**Rattus norvegicus AC094647.1 – Similar to Aldo-keto reductase family 1, member B8 [A0A8I6GHZ0]**

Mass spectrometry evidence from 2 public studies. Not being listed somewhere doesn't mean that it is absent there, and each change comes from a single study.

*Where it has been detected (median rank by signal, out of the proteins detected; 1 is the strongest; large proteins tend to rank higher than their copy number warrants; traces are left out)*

- NR8383 cells | #27 of 6000 (1 study)

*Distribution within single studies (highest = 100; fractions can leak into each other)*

- angiotumoroids 100, microvascular fragment spheroids 37, tumor cell spheroids 15

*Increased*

- angiotumoroid (tumor cells plus microvascular fragments) vs tumor cell spheroid, in angiotumoroids of primary rat breast tumor cells co-cultured with adipose-derived microvascular fragments in low-attachment culture vs spheroids of primary rat breast tumor cells grown in low-attachment culture: 5.9-fold (n=4)
- angiotumoroid (tumor cells plus microvascular fragments) vs microvascular fragment spheroid, in angiotumoroids of primary rat breast tumor cells co-cultured with adipose-derived microvascular fragments in low-attachment culture vs spheroids of rat adipose-derived microvascular fragments grown in low-attachment culture: 2.8-fold (n=4)